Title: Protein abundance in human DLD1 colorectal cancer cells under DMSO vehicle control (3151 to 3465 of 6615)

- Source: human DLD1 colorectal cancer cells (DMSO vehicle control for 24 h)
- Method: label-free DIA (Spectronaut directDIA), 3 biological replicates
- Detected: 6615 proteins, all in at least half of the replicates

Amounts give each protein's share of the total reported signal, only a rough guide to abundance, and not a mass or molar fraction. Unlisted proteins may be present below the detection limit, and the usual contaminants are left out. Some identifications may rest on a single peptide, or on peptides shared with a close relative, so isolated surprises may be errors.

STX4 [Q12846]: 41 ppm; RGS10 [O43665]: 41 ppm; MEAK7 [Q6P9B6]: 41 ppm; PEF1 [Q9UBV8]: 40 ppm; WLS [Q5T9L3]: 40 ppm; UBE2S [Q16763]: 40 ppm; CBLL1 [Q75N03]: 40 ppm; SRFBP1 [Q8NEF9]: 40 ppm; NAA20 [P61599]: 40 ppm; EXOSC6 [Q5RKV6]: 40 ppm.
ASH2L [Q9UBL3]: 40 ppm; GRAMD2A [Q8IUY3]: 40 ppm; NDUFB7 [P17568]: 40 ppm; KTI12 [Q96EK9]: 40 ppm; NFYA [P23511]: 40 ppm; GOLPH3L [Q9H4A5]: 40 ppm; CHTF18 [Q8WVB6]: 40 ppm; IDH3G [P51553]: 40 ppm; ELMOD2 [Q8IZ81]: 40 ppm; SNRNP27 [Q8WVK2]: 40 ppm.
PFDN1 [O60925]: 40 ppm; LAMTOR2 [Q9Y2Q5]: 40 ppm; MET [P08581]: 40 ppm; CAMK2G [Q13555]: 40 ppm; TMEM9B [Q9NQ34]: 40 ppm; ASCC2 [Q9H1I8]: 40 ppm; RABL2A/RABL2B [Q9UBK7]: 40 ppm; SH3GLB1 [Q9Y371]: 40 ppm; FAM91A1 [Q658Y4]: 40 ppm; HPGD [P15428]: 40 ppm.
FXR2 [P51116]: 40 ppm; ISOC2 [Q96AB3]: 40 ppm; CANT1 [Q8WVQ1]: 40 ppm; CCDC9 [Q9Y3X0]: 40 ppm; NHSL3 [Q9P206]: 40 ppm; MVB12A [Q96EY5]: 40 ppm; TSPO [P30536]: 40 ppm; EIF2AK4 [Q9P2K8]: 40 ppm; DCUN1D1 [Q96GG9]: 40 ppm; RMND1 [Q9NWS8]: 40 ppm.
CSNK1G3 [Q9Y6M4]: 40 ppm; PPP6R1 [Q9UPN7]: 40 ppm; NAF1 [Q96HR8]: 40 ppm; NOSIP [Q9Y314]: 40 ppm; NT5C3A [Q9H0P0]: 40 ppm; RAB8B [Q92930]: 40 ppm; STAM [Q92783]: 40 ppm; RNF25 [Q96BH1]: 40 ppm; PARD3 [Q8TEW0]: 40 ppm; LUZP1 [Q86V48]: 40 ppm.
DYNLT1 [P63172]: 40 ppm; FAM136A [Q96C01]: 40 ppm; RIOK2 [Q9BVS4]: 40 ppm; LRWD1 [Q9UFC0]: 40 ppm; SLC29A1 [Q99808]: 40 ppm; CDC34 [P49427]: 40 ppm; FAM3C [Q92520]: 40 ppm; MCL1 [Q07820]: 40 ppm; NKAPL [Q5M9Q1]: 40 ppm; PPP1R10 [Q96QC0]: 40 ppm.
SDC1 [P18827]: 40 ppm; THADA [Q6YHU6]: 40 ppm; MDC1 [Q14676]: 39 ppm; ATP6V0D1 [P61421]: 39 ppm; SETD3 [Q86TU7]: 39 ppm; TRIM32 [Q13049]: 39 ppm; CARMIL1 [Q5VZK9]: 39 ppm; NEBL [O76041]: 39 ppm; MIEF1 [L0R8F8]: 39 ppm; UBXN4 [Q92575]: 39 ppm.
GPAT3 [Q53EU6]: 39 ppm; CWC15 [Q9P013]: 39 ppm; TIMP1 [P01033]: 39 ppm; MGST1 [P10620]: 39 ppm; PPFIBP2 [Q8ND30]: 39 ppm; ATPAF2 [Q8N5M1]: 39 ppm; PICK1 [Q9NRD5]: 39 ppm; LYRM7 [Q5U5X0]: 39 ppm; CAPG [P40121]: 39 ppm; NTPCR [Q9BSD7]: 39 ppm.
GALNT6 [Q8NCL4]: 39 ppm; HMGCL [P35914]: 39 ppm; UTP4 [Q969X6]: 39 ppm; NSUN4 [Q96CB9]: 39 ppm; WASF2 [Q9Y6W5]: 39 ppm; TUBAL3 [A6NHL2]: 39 ppm; NSRP1 [Q9H0G5]: 39 ppm; RBM34 [P42696]: 39 ppm; CPSF4 [O95639]: 39 ppm; HAGH [Q16775]: 39 ppm.
TTPAL [Q9BTX7]: 39 ppm; CAMSAP3 [Q9P1Y5]: 39 ppm; CGN [Q9P2M7]: 39 ppm; CYFIP2 [Q96F07]: 39 ppm; DIABLO [Q9NR28]: 39 ppm; TAS2R14 [Q9NYV8]: 39 ppm; UTP25 [Q68CQ4]: 39 ppm; CWC22 [Q9HCG8]: 39 ppm; MED15 [Q96RN5]: 39 ppm; TAOK3 [Q9H2K8]: 39 ppm.
UBAP2 [Q5T6F2]: 39 ppm; CYBC1 [Q9BQA9]: 39 ppm; MARK3 [P27448]: 39 ppm; EIPR1 [Q53HC9]: 39 ppm; POLR1E [Q9GZS1]: 39 ppm; SURF1 [Q15526]: 39 ppm; TMEM97 [Q5BJF2]: 39 ppm; CUL9 [Q8IWT3]: 39 ppm; MAGED2 [Q9UNF1]: 38 ppm; MARS2 [Q96GW9]: 38 ppm.
GTF2E1 [P29083]: 38 ppm; NDUFB6 [O95139]: 38 ppm; RNF214 [Q8ND24]: 38 ppm; BAZ2A [Q9UIF9]: 38 ppm; NUP85 [Q9BW27]: 38 ppm; UBE2Q1 [Q7Z7E8]: 38 ppm; CIAO2A [Q9H5X1]: 38 ppm; STAM2 [O75886]: 38 ppm; INTS9 [Q9NV88]: 38 ppm; LNPK [Q9C0E8]: 38 ppm.
CD59 [P13987]: 38 ppm; ACOT8 [O14734]: 38 ppm; ATPAF1 [Q5TC12]: 38 ppm; HM13 [Q8TCT9]: 38 ppm; STRN3 [Q13033]: 38 ppm; GPD1L [Q8N335]: 38 ppm; PIH1D1 [Q9NWS0]: 38 ppm; FKBP1A [P62942]: 38 ppm; TBK1 [Q9UHD2]: 38 ppm; PDE4D [Q08499]: 38 ppm.
NVL [O15381]: 38 ppm; REXO4 [Q9GZR2]: 38 ppm; SPAG7 [O75391]: 38 ppm; COX7C [P15954]: 38 ppm; FLAD1 [Q8NFF5]: 38 ppm; SLBP [Q14493]: 38 ppm; RBM27 [Q9P2N5]: 38 ppm; SERPINF1 [P36955]: 38 ppm; MPC2 [O95563]: 38 ppm; PHC2 [Q8IXK0]: 38 ppm.
MMP15 [P51511]: 38 ppm; POLR3C [Q9BUI4]: 38 ppm; MALT1 [Q9UDY8]: 38 ppm; NUP188 [Q5SRE5]: 38 ppm; STK3 [Q13188]: 38 ppm; MTMR1 [Q13613]: 38 ppm; DHX8 [Q14562]: 38 ppm; IFIT5 [Q13325]: 38 ppm; ZNG1B/ZNG1A [Q8IUF1]: 37 ppm; SURF2 [Q15527]: 37 ppm.
GOLGA3 [Q08378]: 37 ppm; TOM1L1 [O75674]: 37 ppm; STAG1 [Q8WVM7]: 37 ppm; CAMLG [P49069]: 37 ppm; DOCK6 [Q96HP0]: 37 ppm; MORC3 [Q14149]: 37 ppm; MVD [P53602]: 37 ppm; PAF1 [Q8N7H5]: 37 ppm; GLMN [Q92990]: 37 ppm; INTS5 [Q6P9B9]: 37 ppm.
SRC [P12931]: 37 ppm; ELP6 [Q0PNE2]: 37 ppm; WDR13 [Q9H1Z4]: 37 ppm; SRBD1 [Q8N5C6]: 37 ppm; BAG5 [Q9UL15]: 37 ppm; PRPF38B [Q5VTL8]: 37 ppm; WNK1 [Q9H4A3]: 37 ppm; FAIM [Q9NVQ4]: 37 ppm; XRCC4 [Q13426]: 37 ppm; VPS35L [Q7Z3J2]: 37 ppm.
SNAP29 [O95721]: 37 ppm; MCUB [Q9NWR8]: 37 ppm; RFC1 [P35251]: 37 ppm; RABAC1 [Q9UI14]: 37 ppm; UQCC2 [Q9BRT2]: 37 ppm; TTC19 [Q6DKK2]: 37 ppm; ARHGEF18 [Q6ZSZ5]: 37 ppm; A0A1W2PRB8 (DUF1907 domain-containing protein): 37 ppm; HSP90AB2P [Q58FF8]: 37 ppm; LAMC1 [P11047]: 37 ppm.
GRK2 [P25098]: 37 ppm; SPAG9 [O60271]: 37 ppm; CDC123 [O75794]: 37 ppm; COIL [P38432]: 37 ppm; TACO1 [Q9BSH4]: 37 ppm; SMG1 [Q96Q15]: 37 ppm; FCF1 [Q9Y324]: 37 ppm; PRCP [P42785]: 37 ppm; DERL1 [Q9BUN8]: 37 ppm; OSGEP [Q9NPF4]: 37 ppm.
MRPS5 [P82675]: 37 ppm; BRAT1 [Q6PJG6]: 37 ppm; EXOSC3 [Q9NQT5]: 37 ppm; SIL1 [Q9H173]: 37 ppm; PDXP [Q96GD0]: 37 ppm; SKIC8 [Q9GZS3]: 37 ppm; UPF3B [Q9BZI7]: 37 ppm; PPP1R12C [Q9BZL4]: 37 ppm; TTC9C [Q8N5M4]: 37 ppm; PIP5K1A [Q99755]: 37 ppm.
ARHGAP17 [Q68EM7]: 37 ppm; UBE2T [Q9NPD8]: 37 ppm; DCP1A [Q9NPI6]: 37 ppm; EXOC3-AS1 [Q8N2X6]: 37 ppm; HOXA13 [P31271]: 37 ppm; AASS [Q9UDR5]: 37 ppm; MTMR9 [Q96QG7]: 37 ppm; MRPL34 [Q9BQ48]: 37 ppm; NDUFA12 [Q9UI09]: 37 ppm; RAB23 [Q9ULC3]: 37 ppm.
GALNT3 [Q14435]: 37 ppm; DAG1 [Q14118]: 37 ppm; SLC35F2 [Q8IXU6]: 36 ppm; FN3K [Q9H479]: 36 ppm; RETREG3 [Q86VR2]: 36 ppm; FKBP9 [O95302]: 36 ppm; PML [P29590]: 36 ppm; CACTIN [Q8WUQ7]: 36 ppm; NPTN [Q9Y639]: 36 ppm; CUL2 [Q13617]: 36 ppm.
DPH2 [Q9BQC3]: 36 ppm; KNOP1 [Q1ED39]: 36 ppm; GSTT1 [P30711]: 36 ppm; BCL2L15 [Q5TBC7]: 36 ppm; RANBP9 [Q96S59]: 36 ppm; CREB1 [P16220]: 36 ppm; PPFIA1 [Q13136]: 36 ppm; CHMP1A [Q9HD42]: 36 ppm; KDSR [Q06136]: 36 ppm; SCAF4 [O95104]: 36 ppm.
KLC4 [Q9NSK0]: 36 ppm; TBC1D2 [Q9BYX2]: 36 ppm; AUP1 [Q9Y679]: 36 ppm; VPS16 [Q9H269]: 36 ppm; LRCH1 [Q9Y2L9]: 36 ppm; NIPSNAP3A [Q9UFN0]: 36 ppm; NSMCE1 [Q8WV22]: 36 ppm; PIR [O00625]: 36 ppm; DCTPP1 [Q9H773]: 36 ppm; GSTCD [Q8NEC7]: 36 ppm.
SEL1L [Q9UBV2]: 36 ppm; BUB1B [O60566]: 36 ppm; CDH3 [P22223]: 36 ppm; COPS8 [Q99627]: 36 ppm; FARP1 [Q9Y4F1]: 36 ppm; SNX4 [O95219]: 36 ppm; TBC1D5 [Q92609]: 36 ppm; NBAS [A2RRP1]: 36 ppm; ATAD2 [Q6PL18]: 36 ppm; THYN1 [Q9P016]: 36 ppm.
CCDC59 [Q9P031]: 36 ppm; SMPD1 [P17405]: 36 ppm; KLC2 [Q9H0B6]: 36 ppm; SLX9 [Q9NSI2]: 36 ppm; NGLY1 [Q96IV0]: 36 ppm; ORMDL1 [Q9P0S3]: 36 ppm; NOL7 [Q9UMY1]: 36 ppm; PLBD2 [Q8NHP8]: 36 ppm; PHF3 [Q92576]: 36 ppm; APOO [Q9BUR5]: 36 ppm.
NCAPG2 [Q86XI2]: 36 ppm; TBC1D10B [Q4KMP7]: 36 ppm; SMARCA2 [P51531]: 36 ppm; ANKRD28 [O15084]: 36 ppm; FAM210A [Q96ND0]: 36 ppm; MYD88 [Q99836]: 36 ppm; NDUFA6 [P56556]: 36 ppm; PNMA3 [Q9UL41]: 36 ppm; NOA1 [Q8NC60]: 36 ppm; ZNF768 [Q9H5H4]: 36 ppm.
ELP4 [A0A1W2PNY5]: 36 ppm; SYTL2 [A0A0U1RR07]: 36 ppm; GRIPAP1 [Q4V328]: 36 ppm; VPS25 [Q9BRG1]: 35 ppm; SMYD5 [Q6GMV2]: 35 ppm; COG1 [Q8WTW3]: 35 ppm; PLD3 [Q8IV08]: 35 ppm; DPCD [Q9BVM2]: 35 ppm; CLU [P10909]: 35 ppm; ORMDL2 [Q53FV1]: 35 ppm.
ACY1 [Q03154]: 35 ppm; INTS14 [Q96SY0]: 35 ppm; FAM234A [Q9H0X4]: 35 ppm; KRI1 [Q8N9T8]: 35 ppm; LAMP2 [P13473]: 35 ppm; FN3KRP [Q9HA64]: 35 ppm; RNF2 [Q99496]: 35 ppm; TRIM2 [Q9C040]: 35 ppm; MAPK1IP1L [Q8NDC0]: 35 ppm; HAX1 [O00165]: 35 ppm.
ENAH [Q8N8S7]: 35 ppm; WDR70 [Q9NW82]: 35 ppm; MLF2 [Q15773]: 35 ppm; EXOC4 [Q96A65]: 35 ppm; BDH2 [Q9BUT1]: 35 ppm; AKAP13 [Q12802]: 35 ppm; LRRC1 [Q9BTT6]: 35 ppm; HDHD2 [Q9H0R4]: 35 ppm; GET4 [Q7L5D6]: 35 ppm; ETFDH [Q16134]: 35 ppm.
SAFB2 [Q14151]: 35 ppm; GALM [Q96C23]: 35 ppm; TRIOBP [Q9H2D6]: 35 ppm; TSPAN15 [O95858]: 35 ppm; AFMID [Q63HM1]: 35 ppm; TRIP4 [Q15650]: 35 ppm; IRF6 [O14896]: 35 ppm; PPP4R2 [Q9NY27]: 35 ppm; SH3BP1 [Q9Y3L3]: 35 ppm; SCRN3 [Q0VDG4]: 35 ppm.
PTDSS1 [P48651]: 35 ppm; EARS2 [Q5JPH6]: 35 ppm; DIAPH3 [Q9NSV4]: 35 ppm; HERC2 [O95714]: 35 ppm; PLCG1 [P19174]: 35 ppm.